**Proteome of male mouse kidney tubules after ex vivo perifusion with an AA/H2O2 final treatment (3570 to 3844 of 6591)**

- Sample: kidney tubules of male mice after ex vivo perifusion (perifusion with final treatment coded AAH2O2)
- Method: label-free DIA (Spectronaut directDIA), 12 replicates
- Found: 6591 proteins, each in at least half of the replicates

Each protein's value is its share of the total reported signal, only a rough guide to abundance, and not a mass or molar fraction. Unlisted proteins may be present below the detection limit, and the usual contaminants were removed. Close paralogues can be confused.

Lemd3: 13 ppm; Bin1: 13 ppm; Kif12: 13 ppm; Nelfb: 13 ppm; Rhog: 13 ppm; Ptprd: 13 ppm; Ldb1: 13 ppm, found in 11 of 12; Vti1b: 13 ppm; Mettl9: 13 ppm, found in 11 of 12; Copz2: 13 ppm; Pml: 13 ppm; Drap1: 13 ppm; Slc25a46: 13 ppm; Fntb: 13 ppm; Ppcdc: 13 ppm; Wwp1: 13 ppm.
Elovl7: 13 ppm; Dnah11: 13 ppm, found in 9 of 12; Slc6a13: 13 ppm; Lyn: 13 ppm; Acp2: 13 ppm; Mon2: 13 ppm; Hsbp1: 13 ppm; Etnk1: 13 ppm, found in 11 of 12; Arhgef12: 13 ppm; Ier3ip1: 13 ppm, found in 11 of 12; Rfc4: 13 ppm; Mrm2: 13 ppm; Cdk11b: 13 ppm; Rabl6: 13 ppm; Scyl1: 13 ppm; Spata31e2: 13 ppm, found in 8 of 12.
Mcrip2: 13 ppm; Prp4k: 13 ppm; Prkaa1: 13 ppm; Fadd: 13 ppm, found in 11 of 12; Fads2: 13 ppm; Hmox2: 13 ppm; Ckap4: 13 ppm; Lama3: 13 ppm; Nup58: 13 ppm; Zfhx4: 13 ppm, found in 8 of 12; Uncharacterized protein C11orf98 homolog (Q9D937): 13 ppm; Chm: 13 ppm; Memo1: 13 ppm; Uqcc1: 13 ppm; Scfd2: 13 ppm; Septin2: 13 ppm.
Capza1: 13 ppm; Crtap: 13 ppm; Atxn2l: 13 ppm; Exosc5: 13 ppm, found in 9 of 12; Gramd1b: 13 ppm; Eml1: 13 ppm, found in 11 of 12; Plpp2: 13 ppm; Nufip2: 13 ppm; Dapk1: 13 ppm; Usp4: 13 ppm; Bri3bp: 13 ppm; Sap18: 13 ppm, found in 10 of 12; Tprg1l: 13 ppm; Gyg1: 13 ppm; Trir: 13 ppm; Srpk2: 13 ppm.
Seh1l: 13 ppm; Nup50: 13 ppm; Hmgb3: 13 ppm; Sdc2: 13 ppm, found in 11 of 12; Igf2bp2: 13 ppm; Cacybp: 13 ppm; Gda: 13 ppm; Miga2: 13 ppm; Pfdn4: 13 ppm; Cdk5rap2: 13 ppm; Znf638: 13 ppm; Ints11: 13 ppm, found in 10 of 12; Washc1: 13 ppm; Cog5: 13 ppm; Vps11: 13 ppm; Reps1: 13 ppm.
Entpd2: 13 ppm; Nat8f2: 12 ppm; Ubxn4: 12 ppm; Wdr37: 12 ppm; Man2b2: 12 ppm; Entpd1: 12 ppm; Prelp: 12 ppm; Pip4p2: 12 ppm; Plekha5: 12 ppm; Prkab1: 12 ppm; Deptor: 12 ppm; Rbm42: 12 ppm; Zpr1: 12 ppm; Bcl7c: 12 ppm; Mrpl50: 12 ppm; Lnpk: 12 ppm.
Os9: 12 ppm; Casp6: 12 ppm; Mras: 12 ppm, found in 10 of 12; Selenoh: 12 ppm; Micu3: 12 ppm; Hnrnpdl: 12 ppm; Lnpep: 12 ppm; Cdkn2c: 12 ppm, found in 11 of 12; Dock8: 12 ppm; Rad21: 12 ppm; Fis1: 12 ppm; Dnajb2: 12 ppm; Srr: 12 ppm; Alg3: 12 ppm; Tm7sf3: 12 ppm; Dock9: 12 ppm.
Pdcd4: 12 ppm; Slc9a2: 12 ppm; Snx21: 12 ppm, found in 11 of 12; Yipf3: 12 ppm; Wwp2: 12 ppm; Timm23: 12 ppm; Cdkn2aip: 12 ppm; Gtf2a1: 12 ppm; Ripk1: 12 ppm; Hpx: 12 ppm; Necap1: 12 ppm; Pdp2: 12 ppm; Sms: 12 ppm; Dtd2: 12 ppm, found in 11 of 12; Rbpms: 12 ppm; Rragc: 12 ppm.
G6pc1: 12 ppm; Polr2e: 12 ppm; Trappc1: 12 ppm; Lpgat1: 12 ppm; Fam83h: 12 ppm; Naa10: 12 ppm; Ppp3cb: 12 ppm; Nhs: 12 ppm; Gatd1: 12 ppm; Selenoo: 12 ppm; Rwdd4: 12 ppm; Pigu: 12 ppm, found in 11 of 12; Rpap1: 12 ppm; Akt1: 12 ppm; Tollip: 12 ppm; Hmgn5: 12 ppm.
Gigyf2: 12 ppm; Fgf1: 12 ppm; Ubxn6: 12 ppm; Zhx2: 12 ppm; Arhgap5: 12 ppm; Dtd1: 12 ppm; Rab3gap2: 12 ppm; Paf1: 12 ppm; Hpd: 12 ppm; Hpn: 12 ppm; Nrap: 12 ppm, found in 8 of 12; Ppt2: 12 ppm; Ttc1: 12 ppm; Afg2a: 12 ppm; Tstd1: 12 ppm, found in 11 of 12; Nmnat1: 12 ppm.
Syap1: 12 ppm; Slc22a23: 12 ppm, found in 10 of 12; Osbpl6: 12 ppm; Flii: 12 ppm; Hddc2: 12 ppm; Hmox1: 12 ppm; Rbm12: 12 ppm; Cfh: 12 ppm; Ppp1r11: 12 ppm; Dhx8: 12 ppm; Pth1r: 12 ppm; Tmub1: 12 ppm; Pex13: 12 ppm; Bax: 12 ppm; Klc2: 12 ppm; Itga8: 12 ppm.
Agt: 12 ppm; Tns3: 12 ppm; Mms19: 12 ppm; Slc9a1: 12 ppm; Zdhhc17: 12 ppm, found in 10 of 12; Lipt1: 12 ppm; Cyp20a1: 12 ppm; Man2c1: 12 ppm; Polr3f: 12 ppm, found in 11 of 12; Rrm2b: 12 ppm; Protein C3orf33 homolog (Q8BN57): 12 ppm; Nup210: 12 ppm; Lyrm7: 12 ppm; Fn3k: 12 ppm; Ube2e3: 12 ppm; Fam98a: 12 ppm.
Wdr20: 12 ppm; Gys1: 12 ppm; Fbxo6: 12 ppm; Supt6h: 12 ppm; Uros: 12 ppm; Nectin3: 12 ppm; Sart3: 12 ppm; Eef1e1: 12 ppm; Bloc1s3: 12 ppm; Thoc5: 12 ppm; Synj1: 12 ppm; Fcgbpl1: 11 ppm, found in 8 of 12; Riox2: 11 ppm; Dnajb1: 11 ppm; Nelfa: 11 ppm; Slc30a7: 11 ppm, found in 11 of 12.
Znfx1: 11 ppm; Eif2b3: 11 ppm; Dhrs13: 11 ppm; Uba6: 11 ppm; Lrrc1: 11 ppm; Enah: 11 ppm; Tbcd: 11 ppm; Wfs1: 11 ppm; Tbc1d23: 11 ppm; Pbdc1: 11 ppm; Babam2: 11 ppm; Src: 11 ppm; Rabgap1l: 11 ppm; Znf706: 11 ppm; Zranb2: 11 ppm; Ptprg: 11 ppm.
Sf3a3: 11 ppm; Pex7: 11 ppm; Pkd1l1: 11 ppm, found in 10 of 12; Ecpas: 11 ppm; Stmn1: 11 ppm, found in 11 of 12; Slc17a5: 11 ppm; Cdk9: 11 ppm; Mib1: 11 ppm; Dusp23: 11 ppm; Srpk1: 11 ppm; Gna14: 11 ppm; Tmem259: 11 ppm; Arhgdib: 11 ppm; Luc7l2: 11 ppm; Eipr1: 11 ppm; Ca1: 11 ppm.
Lztfl1: 11 ppm; Cnbp: 11 ppm; Tpp2: 11 ppm; Stag1: 11 ppm; Arhgap27: 11 ppm; Nup133: 11 ppm; Cog1: 11 ppm; Snap47: 11 ppm; Pde1a: 11 ppm; Spp2: 11 ppm; Dhcr24: 11 ppm; Nacc1: 11 ppm; Rassf8: 11 ppm, found in 11 of 12; Usp15: 11 ppm; Gcc2: 11 ppm; Kct2: 11 ppm.
Snrpc: 11 ppm; Stub1: 11 ppm; Kpna6: 11 ppm; Uevld: 11 ppm; Arhgap22: 11 ppm; Cib1: 11 ppm; Rcn2: 11 ppm; Ufd1: 11 ppm; Aars2: 11 ppm; Mospd2: 11 ppm; Niban2: 11 ppm; Dennd4c: 11 ppm; Syne3: 11 ppm; Cog3: 11 ppm; Commd9: 11 ppm; Cfhr2: 11 ppm.
Kif1b: 11 ppm; Stxbp1: 11 ppm, found in 11 of 12; Bcr: 11 ppm.